## Trypanosoma cruzi 3,2-trans-enoyl-CoA isomerase (TCDM_10529) [V5B2L9]

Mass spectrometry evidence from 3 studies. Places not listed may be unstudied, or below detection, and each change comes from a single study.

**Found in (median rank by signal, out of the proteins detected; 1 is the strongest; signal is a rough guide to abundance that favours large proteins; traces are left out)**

* cultured cells — #630 of 3200 (3 studies, 210 to 640)
* cultured cells (Trypanosoma cruzi with Rattus norvegicus) — #1100 of 3100 (1 study)

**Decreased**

* Trypanosoma cruzi Sylvio X10 metacyclic trypomastigotes purified from culture vs Trypanosoma cruzi Sylvio X10 epimastigotes from axenic culture | metacyclic trypomastigotes vs epimastigotes | 1.5x (n=4)
* Trypanosoma cruzi Sylvio X10 amastigotes purified from infected H9-C2 cardiomyocyte cultures vs Trypanosoma cruzi Sylvio X10 epimastigotes from axenic culture | amastigotes vs epimastigotes | 2.1x (n=4)
* Trypanosoma cruzi Sylvio X10 cell culture-derived trypomastigotes from infected H9-C2 cardiomyocyte cultures vs Trypanosoma cruzi Sylvio X10 epimastigotes from axenic culture | cell-derived trypomastigotes vs epimastigotes | 2x (n=4)